Bos taurus HNRNPU – Heterogeneous nuclear ribonucleoprotein U

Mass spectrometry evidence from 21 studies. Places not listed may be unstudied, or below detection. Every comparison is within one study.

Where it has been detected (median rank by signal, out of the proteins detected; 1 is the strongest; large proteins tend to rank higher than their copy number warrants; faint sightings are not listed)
- granulosa cells: #65 of 4100 (1 study)
- MDBK cells: #77 of 3100 (1 study)
- cumulus cells: #70 of 2100 (1 study)
- MDBK cells (Bos taurus with Caprine alphaherpesvirus 1): #86 of 3100 (1 study)
- anterior pituitary: #100 of 3800 (1 study)
- rumen epithelium: #140 of 3000 (1 study)
- oocytes: #81 of 560 (1 study)
- myoblasts: #240 of 4800 (1 study)
- blastocyst: #160 of 2200 (2 studies, 120 to 210)
- corpus luteum: #150 of 1700 (1 study)
- endometrial epithelial cells: #160 of 1700 (1 study)
- testis: #300 of 4400 (1 study)
- arcuate nucleus: #320 of 4300 (1 study)
- kidney: #420 of 5200 (1 study)
- submandibular gland: #820 of 3100 (1 study)
- cerebral cortex: #560 of 1200 (1 study)
- 4-6 cell embryo: #680 of 1600 (1 study)
- embryo: #910 of 1700 (1 study)
- 8-12 cell embryo: #1000 of 1600 (1 study)

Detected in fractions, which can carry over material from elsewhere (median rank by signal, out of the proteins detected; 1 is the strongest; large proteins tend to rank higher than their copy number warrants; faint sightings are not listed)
- ovarian cortex, decellularized extracellular matrix: #200 of 1900 (1 study)
- endometrium, decellularized extracellular matrix: #200 of 1900 (1 study)
- ovarian medulla, decellularized extracellular matrix: #240 of 2200 (1 study)
- uterine fluid, extracellular vesicles: #200 of 1600 (2 studies, 83 to 330)
- oviduct, decellularized extracellular matrix: #290 of 2500 (1 study)
- rod outer segments, membranes: #320 of 2900 (1 study)

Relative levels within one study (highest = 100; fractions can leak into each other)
- blastocyst 100, 4-6 cell embryo 23, 8-12 cell embryo 15

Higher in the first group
- pools of 4 in vivo-developed embryos from Holstein donor cows | blastocyst vs 8-12 cell stage | 4.5x (n=4)

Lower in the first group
- primary bovine myoblast lines derived from skeletal muscle and expanded in culture | conventional differentiation medium vs undifferentiated myoblasts in myoblast medium | 1.5x (n=2)